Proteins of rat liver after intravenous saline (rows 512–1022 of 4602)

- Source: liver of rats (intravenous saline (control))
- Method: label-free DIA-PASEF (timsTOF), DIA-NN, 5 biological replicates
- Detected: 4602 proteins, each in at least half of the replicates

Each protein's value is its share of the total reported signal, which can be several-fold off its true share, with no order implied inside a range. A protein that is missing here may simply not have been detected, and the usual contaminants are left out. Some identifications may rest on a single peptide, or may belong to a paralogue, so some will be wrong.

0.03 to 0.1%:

| Symbol | Protein |
| --- | --- |
| Aadac | Arylacetamide deacetylase |
| Aadat | Kynurenine/alpha-aminoadipate aminotransferase, mitochondrial |
| Aass | Alpha-aminoadipic semialdehyde synthase, mitochondrial |
| Acaa1a | 3-ketoacyl-CoA thiolase A, peroxisomal |
| Acat2 | Acetyl-CoA acetyltransferase, cytosolic |
| Acp6 |  |
| Actr2 | Actin-related protein 2 |
| Afmid |  |
| Aga | N(4)-(Beta-N-acetylglucosaminyl)-L-asparaginase |
| Agxt | Alanine--glyoxylate aminotransferase |
| Aldh16a1 | Aldehyde dehydrogenase family 16 member A1 |
| Amt |  |
| Anxa3 | Annexin A3 |
| Apeh | Acylamino-acid-releasing enzyme |
| As3mt | Arsenite methyltransferase |
| Atp2a2 | Sarcoplasmic/endoplasmic reticulum calcium ATPase 2 |
| Atp5mg | ATP synthase F(0) complex subunit g, mitochondrial |
| Bckdhb | 2-oxoisovalerate dehydrogenase subunit beta, mitochondrial |
| Capzb | F-actin-capping protein subunit beta |
| Cct2 | T-complex protein 1 subunit beta |
| Cct3 | T-complex protein 1 subunit gamma |
| Cct5 | T-complex protein 1 subunit epsilon |
| Ces2h |  |
| Cisd3 |  |
| Coasy |  |
| Copa |  |
| Coro1b | Coronin-1B |
| Cox7a2l |  |
| Cpt2 | Carnitine O-palmitoyltransferase 2, mitochondrial |
| Cyp2d1 | Cytochrome P450 2D1 |
| Cyp3a2 | Cytochrome P450 3A2 |
| Dhcr7 | 7-dehydrocholesterol reductase |
| Dnaja1 | DnaJ homolog subfamily A member 1 |
| Dpp3 | Dipeptidyl peptidase 3 |
| Ech1 | Delta(3,5)-Delta(2,4)-dienoyl-CoA isomerase, mitochondrial |
| Enpep | Glutamyl aminopeptidase |
| Entpd5 | Ectonucleoside triphosphate diphosphohydrolase 5 |
| Etf1 | Eukaryotic peptide chain release factor subunit 1 |
| Fabp5 | Fatty acid-binding protein 5 |
| Fam162a | Protein FAM162A |
| Fgb | Fibrinogen beta chain |
| G3bp2 |  |
| Gclm | Glutamate--cysteine ligase regulatory subunit |
| Gnb1 | Guanine nucleotide-binding protein G(I)/G(S)/G(T) subunit beta-1 |
| Gstt1 | Glutathione S-transferase theta-1 |
| Hagh | Hydroxyacylglutathione hydrolase, mitochondrial |
| Hapln1 | Hyaluronan and proteoglycan link protein 1 |
| Hba-a3 |  |
| Hnrnpu | Heterogeneous nuclear ribonucleoprotein U |
| Iah1 | Isoamyl acetate-hydrolyzing esterase 1 homolog |
| Itgb3 | Integrin beta-3 |
| Itih3 | Inter-alpha-trypsin inhibitor heavy chain H3 |
| Kpnb1 | Importin subunit beta-1 |
| Lonp1 | Lon protease homolog, mitochondrial |
| Lrp1 | Prolow-density lipoprotein receptor-related protein 1 |
| Magt1 | Dolichyl-diphosphooligosaccharide--protein glycosyltransferase subunit MAGT1 |
| Marc1 |  |
| Mccc1 | Methylcrotonoyl-CoA carboxylase subunit alpha, mitochondrial |
| Mia2 |  |
| Nars |  |
| Naxe | NAD(P)H-hydrate epimerase |
| Ndufb5 |  |
| Ndufb7 |  |
| Nutf2 | Nuclear transport factor 2 |
| Otub1 | Ubiquitin thioesterase OTUB1 |
| Pdcd6 | Programmed cell death protein 6 |
| Pdcd6ip | Programmed cell death 6-interacting protein |
| Pdzk1 | Na(+)/H(+) exchange regulatory cofactor NHE-RF3 |
| Pgls | 6-phosphogluconolactonase |
| Prodh1 |  |
| Psma3 | Proteasome subunit alpha type-3 |
| Psma5 | Proteasome subunit alpha type-5 |
| Psmc2 | 26S proteasome regulatory subunit 7 |
| Psmc5 | 26S proteasome regulatory subunit 8 |
| Psmd11 | 26S proteasome non-ATPase regulatory subunit 11 |
| Rpl3 | Large ribosomal subunit protein uL3 |
| Rps11 | Small ribosomal subunit protein uS17 |
| Rps28 | Small ribosomal subunit protein eS28 |
| Sepsecs |  |
| Srsf1 |  |
| Srsf7 |  |
| Stt3a |  |
| Sumo1 | Small ubiquitin-related modifier 1 |
| Tgm2 | Protein-glutamine gamma-glutamyltransferase 2 |
| Timm10 | Mitochondrial import inner membrane translocase subunit Tim10 |
| Timm44 | Mitochondrial import inner membrane translocase subunit TIM44 |
| Tmem53 |  |
| Tuba4a | Tubulin alpha-4A chain |
| Tubb5 | Tubulin beta-5 chain |
| Txn | Thioredoxin |
| Txndc17 |  |
| Vkorc1 | Vitamin K epoxide reductase complex subunit 1 |
| Xdh | Xanthine dehydrogenase/oxidase |
| Ywhag | 14-3-3 protein gamma |
| Ywhaz | 14-3-3 protein zeta/delta |
| Zadh2 |  |

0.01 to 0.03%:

| Symbol | Protein |
| --- | --- |
| Abcb11 | Bile salt export pump |
| Abcb7 | Iron-sulfur clusters transporter ABCB7, mitochondrial |
| Abcc2 | ATP-binding cassette sub-family C member 2 |
| Acacb |  |
| Acad10 |  |
| Acad9 | Complex I assembly factor ACAD9, mitochondrial |
| Acnat2 | Acyl-coenzyme A amino acid N-acyltransferase 2 |
| Acp2 | Lysosomal acid phosphatase |
| Acsm3 | Acyl-coenzyme A synthetase ACSM3, mitochondrial |
| Acss2 |  |
| Acss3 | Acyl-CoA synthetase short-chain family member 3, mitochondrial |
| Acy3 | N-acyl-aromatic-L-amino acid amidohydrolase (carboxylate-forming) |
| Add1 | Alpha-adducin |
| Adh4 | All-trans-retinol dehydrogenase [NAD(+)] ADH4 |
| Afm | Afamin |
| Aip | AH receptor-interacting protein |
| Ak3 | GTP:AMP phosphotransferase AK3, mitochondrial |
| Akr1e2 | 1,5-anhydro-D-fructose reductase |
| Aldh1a1 | Aldehyde dehydrogenase 1A1 |
| Aldh5a1 | Succinate-semialdehyde dehydrogenase, mitochondrial |
| Aldoa | Fructose-bisphosphate aldolase A |
| Ambp | Protein AMBP |
| Anxa11 |  |
| Ap2b1 | AP-2 complex subunit beta |
| Apcs | Serum amyloid P-component |
| Apoa2 | Apolipoprotein A-II |
| Apob | Apolipoprotein B-100 |
| Apoc1 | Apolipoprotein C-I |
| Apoh | Beta-2-glycoprotein 1 |
| Arcn1 | Coatomer subunit delta |
| Arhgdia | Rho GDP-dissociation inhibitor 1 |
| Arl6ip1 |  |
| Arpc2 | Actin-related protein 2/3 complex subunit 2 |
| Arpc3 |  |
| Arpc5l | Actin-related protein 2/3 complex subunit 5-like protein |
| Asgr1 | Asialoglycoprotein receptor 1 |
| Asgr2 | Asialoglycoprotein receptor 2 |
| Asph |  |
| Asrgl1 | Isoaspartyl peptidase/L-asparaginase |
| Atic | Bifunctional purine biosynthesis protein ATIC |
| Atl3 | Atlastin-3 |
| Atp5md |  |
| Atp5pd | ATP synthase peripheral stalk subunit d, mitochondrial |
| Atp6v1a |  |
| Bag3 |  |
| Bcap31 |  |
| Blvra | Biliverdin reductase A |
| Bola1 |  |
| Bpgm |  |
| Cald1 | Non-muscle caldesmon |
| Calu | Calumenin |
| Cand1 | Cullin-associated NEDD8-dissociated protein 1 |
| Capn1 | Calpain-1 catalytic subunit |
| Caprin1 | Caprin-1 |
| Carhsp1 | Calcium-regulated heat stable protein 1 |
| Cast | Calpastatin |
| Ccdc51 | Mitochondrial potassium channel |
| Ccdc58 |  |
| Ccdc71 | Coiled-coil domain-containing protein 71 |
| Ccs | Copper chaperone for superoxide dismutase |
| Cct7 |  |
| Cd81 | CD81 antigen |
| Cdc42 | Cell division control protein 42 homolog |
| Cert1 |  |
| Ces1e | Carboxylesterase 1E |
| Ces2e | Pyrethroid hydrolase Ces2e |
| Cfl1 | Cofilin-1 |
| Cfl2 |  |
| Ckb | Creatine kinase B-type |
| Clpb | Mitochondrial disaggregase |
| Clpp |  |
| Cltb | Clathrin light chain B |
| Cndp2 | Cytosolic non-specific dipeptidase |
| Coa3 |  |
| Commd3 | COMM domain-containing protein 3 |
| Copb2 | Coatomer subunit beta' |
| Cope |  |
| Cops8 | COP9 signalosome complex subunit 8 |
| Copz1 |  |
| Coq6 | Ubiquinone biosynthesis monooxygenase COQ6, mitochondrial |
| Cox6b1 | Cytochrome c oxidase subunit 6B1 |
| Cp | Ceruloplasmin |
| Cpne3 |  |
| Cpox | Oxygen-dependent coproporphyrinogen-III oxidase, mitochondrial |
| Cpt1a | Carnitine O-palmitoyltransferase 1, liver isoform |
| Creg1 |  |
| Crip2 | Cysteine-rich protein 2 |
| Cryz | Quinone oxidoreductase |
| Ctnnb1 | Catenin beta-1 |
| Ctnnd1 |  |
| Ctsh | Pro-cathepsin H |
| Cul2 |  |
| Cyp1a2 | Cytochrome P450 1A2 |
| Cyp27a1 | Sterol 26-hydroxylase, mitochondrial |
| Cyp2a1 | Cytochrome P450 2A1 |
| Cyp2c6v1 |  |
| Cyp2d4 | Cytochrome P450 2D4 |
| Cyp39a1 |  |
| Cyp3a9 | Cytochrome P450 3A9 |
| Cyp4a2 | Cytochrome P450 4A2 |
| Cyp51a1 | Lanosterol 14-alpha demethylase |
| D2hgdh | D-2-hydroxyglutarate dehydrogenase, mitochondrial |
| Dars1 | Aspartate--tRNA ligase, cytoplasmic |
| Ddx1 | ATP-dependent RNA helicase DDX1 |
| Ddx39b | Spliceosome RNA helicase Ddx39b |
| Ddx5 |  |
| Dguok |  |
| Dhfr | Dihydrofolate reductase |
| Dhrs4 | Dehydrogenase/reductase SDR family member 4 |
| Dhx9 |  |
| Dlat | Dihydrolipoyllysine-residue acetyltransferase component of pyruvate dehydrogenase complex, mitochondrial |
| Dnaja2 | DnaJ homolog subfamily A member 2 |
| Dnaja3 |  |
| Dnpep |  |
| Dpyd | Dihydropyrimidine dehydrogenase [NADP(+)] |
| Dync1h1 | Cytoplasmic dynein 1 heavy chain 1 |
| Eci3 |  |
| Egfr |  |
| Eif2s2 |  |
| Eif2s3 | Eukaryotic translation initiation factor 2 subunit 3, X-linked |
| Eif3a | Eukaryotic translation initiation factor 3 subunit A |
| Eif3c | Eukaryotic translation initiation factor 3 subunit C |
| Eif3f |  |
| Eif3g | Eukaryotic translation initiation factor 3 subunit G |
| Eif4b |  |
| Eif4e | Eukaryotic translation initiation factor 4E |
| Eif5 | Eukaryotic translation initiation factor 5 |
| Eif6 | Eukaryotic translation initiation factor 6 |
| Emc7 |  |
| Eno2 | Gamma-enolase |
| Enpp1 | Ectonucleotide pyrophosphatase/phosphodiesterase family member 1 |
| ENSRNOG00000030224 |  |
| ENSRNOG00000045799 | Urinary protein 1 |
| Ergic1 |  |
| Erp29 | Endoplasmic reticulum resident protein 29 |
| Etnk2 | Ethanolamine kinase 2 |
| Etnppl |  |
| F2 | Prothrombin |
| Fcgrt | IgG receptor FcRn large subunit p51 |
| Fdx2 |  |
| Fdxr | NADPH:adrenodoxin oxidoreductase, mitochondrial |
| Fkbp3 |  |
| Fkbp8 | Peptidyl-prolyl cis-trans isomerase FKBP8 |
| Frrs1 |  |
| Fth1 | Ferritin heavy chain |
| Fus |  |
| G3bp1 |  |
| G6pdx | Glucose-6-phosphate 1-dehydrogenase |
| Galm | Galactose mutarotase |
| Galt | Galactose-1-phosphate uridylyltransferase |
| Gckr | Glucokinase regulatory protein |
| Gfm1 | Elongation factor G, mitochondrial |
| Ggact | Gamma-glutamylaminecyclotransferase |
| Glrx3 | Glutaredoxin-3 |
| Glrx5 |  |
| Glyctk | Glycerate kinase |
| Gnai2 | Guanine nucleotide-binding protein G(i) subunit alpha-2 |
| Gnas |  |
| Gne | Bifunctional UDP-N-acetylglucosamine 2-epimerase/N-acetylmannosamine kinase |
| Gng12 |  |
| Gpt2 |  |
| Gpx4 | Phospholipid hydroperoxide glutathione peroxidase |
| Grpel1 | GrpE protein homolog 1, mitochondrial |
| Gsn | Gelsolin |
| Gsr | Glutathione reductase |
| Gss | Glutathione synthetase |
| Gusb | Beta-glucuronidase |
| Gys2 | Glycogen [starch] synthase, liver |
| H6pd |  |
| Hao2 | 2-Hydroxyacid oxidase 2 |
| Hbp1 | HMG box-containing protein 1 |
| Hint1 | Adenosine 5'-monophosphoramidase HINT1 |
| Hnrnpab |  |
| Hnrnpf | Heterogeneous nuclear ribonucleoprotein F |
| Hnrnph1 | Heterogeneous nuclear ribonucleoprotein H |
| Hnrnpk | Heterogeneous nuclear ribonucleoprotein K |
| Hnrnpm | Heterogeneous nuclear ribonucleoprotein M |
| Hrg | Histidine-rich glycoprotein |
| Hsd17b12 | Very-long-chain 3-oxoacyl-CoA reductase |
| Hsd17b8 | (3R)-3-hydroxyacyl-CoA dehydrogenase |
| Hspa4 | Heat shock 70 kDa protein 4 |
| Hsph1 | Heat shock protein 105 kDa |
| Hykk |  |
| Iars2 |  |
| Idh3a | Isocitrate dehydrogenase [NAD] subunit alpha, mitochondrial |
| Idh3B | Isocitrate dehydrogenase [NAD] subunit beta, mitochondrial |
| Idh3g | Isocitrate dehydrogenase [NAD] subunit gamma 1, mitochondrial |
| Igf1 | Insulin-like growth factor 1 |
| Ilk | Scaffold protein ILK |
| Itgb1 | Integrin beta-1 |
| Itpa | Inosine triphosphate pyrophosphatase |
| Jakmip3 |  |
| Kmo | Kynurenine 3-monooxygenase |
| Kyat1 | Kynurenine--oxoglutarate transaminase 1 |
| L3hypdh |  |
| Lactb |  |
| Lactb2 | Endoribonuclease LACTB2 |
| Lamp1 | Lysosome-associated membrane glycoprotein 1 |
| Lamp2 | Lysosome-associated membrane glycoprotein 2 |
| Lasp1 | LIM and SH3 domain protein 1 |
| Ldhd |  |
| Lgals3 | Galectin-3 |
| Lgalsl |  |
| Lhpp | Phospholysine phosphohistidine inorganic pyrophosphate phosphatase |
| Lman2 |  |
| Lmna | Prelamin-A/C |
| LOC100912599 |  |
| Lrpap1 | Alpha-2-macroglobulin receptor-associated protein |
| Lypla1 | Acyl-protein thioesterase 1 |
| Lypla2 | Acyl-protein thioesterase 2 |
| Man2b2 |  |
| Manf | Mesencephalic astrocyte-derived neurotrophic factor |
| Maoa | Amine oxidase [flavin-containing] A |
| Map2k4 |  |
| Mapk1 | Mitogen-activated protein kinase 1 |
| Mars |  |
| Matr3 | Matrin-3 |
| Mecr | Enoyl-[acyl-carrier-protein] reductase, mitochondrial |
| Mettl26 | Methyltransferase-like 26 |
| Mettl7a |  |
| Mlec | Malectin |
| Mlycd | Malonyl-CoA decarboxylase, mitochondrial |
| Mmut |  |
| Mpc1 | Mitochondrial pyruvate carrier 1 |
| Mpc2 | Mitochondrial pyruvate carrier 2 |
| Mrc1 |  |
| Mri1 | Methylthioribose-1-phosphate isomerase |
| Mrpl58 |  |
| Msn | Moesin |
| Msra | Mitochondrial peptide methionine sulfoxide reductase |
| Mt-atp8 | ATP synthase F(0) complex subunit 8 |
| Mtap |  |
| Mtfr1l | Mitochondrial fission regulator 1-like |
| Mtrex |  |
| Mylk |  |
| Nampt | Nicotinamide phosphoribosyltransferase |
| Napg |  |
| Ncl | Nucleolin |
| Ndufa11 | NADH dehydrogenase [ubiquinone] 1 alpha subcomplex subunit 11 |
| Ndufa12 |  |
| Ndufa7 |  |
| Ndufa9 | NADH dehydrogenase [ubiquinone] 1 alpha subcomplex subunit 9, mitochondrial |
| Ndufb10 |  |
| Ndufb11 |  |
| Ndufb9 |  |
| Ndufs2 | NADH dehydrogenase [ubiquinone] iron-sulfur protein 2, mitochondrial |
| Ndufv3 | NADH dehydrogenase [ubiquinone] flavoprotein 3, mitochondrial |
| Nfs1 | Cysteine desulfurase |
| Nln | Neurolysin, mitochondrial |
| Nme3 |  |
| Npepl1 |  |
| Nploc4 | Nuclear protein localization protein 4 homolog |
| Nsf | Vesicle-fusing ATPase |
| Nucb2 | Nucleobindin-2 |
| Numb | Protein numb homolog |
| Ociad1 | OCIA domain-containing protein 1 |
| Opa1 | Dynamin-like GTPase OPA1, mitochondrial |
| Ormdl2 |  |
| Oxa1l |  |
| Pa2g4 | Proliferation-associated protein 2G4 |
| Pacsin2 | Protein kinase C and casein kinase substrate in neurons 2 protein |
| Pck2 |  |
| Pcnp | PEST proteolytic signal-containing nuclear protein |
| Pcyt2 | Ethanolamine-phosphate cytidylyltransferase |
| Pdhb | Pyruvate dehydrogenase E1 component subunit beta, mitochondrial |
| Pfkfb1 | 6-phosphofructo-2-kinase/fructose-2,6-bisphosphatase 1 |
| Pgm3 |  |
| Pgrmc2 | Membrane-associated progesterone receptor component 2 |
| Phf5a | PHD finger-like domain-containing protein 5A |
| Phkg1 | Phosphorylase b kinase gamma catalytic chain, skeletal muscle/heart isoform |
| Phpt1 |  |
| Pigr | Polymeric immunoglobulin receptor |
| Pipox |  |
| Pitpnb | Phosphatidylinositol transfer protein beta isoform |
| Plec | Plectin |
| Plg | Plasminogen |
| Plpbp |  |
| Pls1 |  |
| Pls3 | Plastin-3 |
| Pnp | Purine nucleoside phosphorylase |
| Ppcs |  |
| Ppif | Peptidyl-prolyl cis-trans isomerase F, mitochondrial |
| Ppm1a | Protein phosphatase 1A |
| Ppp2r1a |  |
| Prkar1a | cAMP-dependent protein kinase type I-alpha regulatory subunit |
| Prkar2a | cAMP-dependent protein kinase type II-alpha regulatory subunit |
| Prpf8 |  |
| Prrc1 | Protein PRRC1 |
| Psma4 | Proteasome subunit alpha type-4 |
| Psma6 | Proteasome subunit alpha type-6 |
| Psmb10 | Proteasome subunit beta type-10 |
| Psmb4 | Proteasome subunit beta type-4 |
| Psmb8 | Proteasome subunit beta type-8 |
| Psmc1 | 26S proteasome regulatory subunit 4 |
| Psmc3 | 26S proteasome regulatory subunit 6A |
| Psmc4 | 26S proteasome regulatory subunit 6B |
| Psmc6 |  |
| Psmd1 | 26S proteasome non-ATPase regulatory subunit 1 |
| Psmd3 |  |
| Psmd5 |  |
| Psmd7 |  |
| Psmd9 | 26S proteasome non-ATPase regulatory subunit 9 |
| Psme2 | Proteasome activator complex subunit 2 |
| Psmf1 | Proteasome inhibitor PI31 subunit |
| Ptbp1 | Polypyrimidine tract-binding protein 1 |
| Ptges3 | Prostaglandin E synthase 3 |
| Ptgr2 | Prostaglandin reductase 2 |
| Ptgs1 | Prostaglandin G/H synthase 1 |
| Pxmp2 | Peroxisomal membrane protein 2 |
| Pycr3 | Pyrroline-5-carboxylate reductase 3 |
| Pyroxd2 | Pyridine nucleotide-disulfide oxidoreductase domain-containing protein 2 |
| Rab10 | Ras-related protein Rab-10 |
| Rab18 | Ras-related protein Rab-18 |
| Rab7a | Ras-related protein Rab-7a |
| Ranbp1 |  |
| Rangap1 |  |
| Rars1 | Arginine--tRNA ligase, cytoplasmic |
| Rbx1 |  |
| Rdh11 |  |
| Rdx |  |
| Retsat | All-trans-retinol 13,14-reductase |
| Rfk |  |
| RGD:1359663 |  |
| RGD:1592962 |  |
| Rnh1 | Ribonuclease inhibitor |
| Rpl10 | Large ribosomal subunit protein uL16 |
| Rpl10a | Large ribosomal subunit protein uL1 |
| Rpl11 | Large ribosomal subunit protein uL5 |
| Rpl18a | Large ribosomal subunit protein eL20 |
| Rpl23 | Large ribosomal subunit protein uL14 |
| Rplp0 | Large ribosomal subunit protein uL10 |
| Rpn2 | Dolichyl-diphosphooligosaccharide--protein glycosyltransferase subunit 2 |
| Rps3 | Small ribosomal subunit protein uS3 |
| Rps7 | Small ribosomal subunit protein eS7 |
| Rps9 | Small ribosomal subunit protein uS4 |
| Rpsa | Small ribosomal subunit protein uS2 |
| Sacm1l | Phosphatidylinositol-3-phosphatase SAC1 |
| Sacs |  |
| Scly | Selenocysteine lyase |
| Scrn2 | Secernin-2 |
| Sdhc |  |
| Sds | L-serine dehydratase/L-threonine deaminase |
| Sec14l2 | SEC14-like protein 2 |
| Sec22b | Vesicle-trafficking protein SEC22b |
| Sec23a |  |
| Sec31a | Protein transport protein Sec31A |
| Sec61b |  |
| Sephs1 |  |
| Serpinc1 |  |
| Sfpq |  |
| Slc25a11 | Mitochondrial 2-oxoglutarate/malate carrier protein |
| Slc25a15 | Mitochondrial ornithine transporter 1 |
| Slc25a20 | Mitochondrial carnitine/acylcarnitine carrier protein |
| Snrpg |  |
| Snx2 |  |
| Snx3 | Sorting nexin-3 |
| Spcs2 |  |
| Spr | Sepiapterin reductase |
| Sptan1 | Spectrin alpha chain, non-erythrocytic 1 |
| Sptbn1 |  |
| Srd5a1 | 3-oxo-5-alpha-steroid 4-dehydrogenase 1 |
| Srsf3 |  |
| Srsf5 | Serine/arginine-rich splicing factor 5 |
| Ssna1 |  |
| Ssr1 | Translocon-associated protein subunit alpha |
| Stat1 |  |
| Stbd1 | Starch-binding domain-containing protein 1 |
| Steap4 | Metalloreductase STEAP4 |
| Sugt1 | Protein SGT1 homolog |
| Sult2a1 | Sulfotransferase 2A1 |
| Surf4 |  |
| Susd5 |  |
| Taf6 | Transcription initiation factor TFIID subunit 6 |
| Tbca | Tubulin-specific chaperone A |
| Tbl2 |  |
| Tfg |  |
| Tgfbi |  |
| Thrsp | Thyroid hormone-inducible hepatic protein |
| Timm9 | Mitochondrial import inner membrane translocase subunit Tim9 |
| Tm7sf2 |  |
| Tmed7 | Transmembrane emp24 domain-containing protein 7 |
| Tmed9 | Transmembrane emp24 domain-containing protein 9 |
| Togaram2 |  |
| Tpm1 | Tropomyosin alpha-1 chain |
| Tpm3 | Tropomyosin alpha-3 chain |
| Tpmt | Thiopurine S-methyltransferase |
| Tpp1 | Tripeptidyl-peptidase 1 |
| Tpp2 | Tripeptidyl-peptidase 2 |
| Tsn |  |
| Ttc21b |  |
| Ttpa | Alpha-tocopherol transfer protein |
| Txndc5 |  |
| Txnrd2 | Thioredoxin reductase 2, mitochondrial |
| Tymp | Thymidine phosphorylase |
| Uba1 | Ubiquitin-like modifier-activating enzyme 1 |
| Ube2m |  |
| Ube2n | Ubiquitin-conjugating enzyme E2 N |
| Ubqln1 | Ubiquilin-1 |
| Ufl1 | E3 UFM1-protein ligase 1 |
| Uggt1 | UDP-glucose:glycoprotein glucosyltransferase 1 |
| Ugt2b | UDP-glucuronosyltransferase 2B2 |
| Ugt2b15 | UDP-glucuronosyltransferase 2B15 |
| Umps |  |
| Urod | Uroporphyrinogen decarboxylase |
| Vapb | Vesicle-associated membrane protein-associated protein B |
| Vars1 | Valine--tRNA ligase |
| Vcl | Vinculin |
| Vdac3 | Non-selective voltage-gated ion channel VDAC3 |
| Vim | Vimentin |
| Vps35 |  |
| Vps4b |  |
| Vwa5a | von Willebrand factor A domain-containing protein 5A |
| Wdr1 | WD repeat-containing protein 1 |
| Zc3h15 | Zinc finger CCCH domain-containing protein 15 |
| Zyx |  |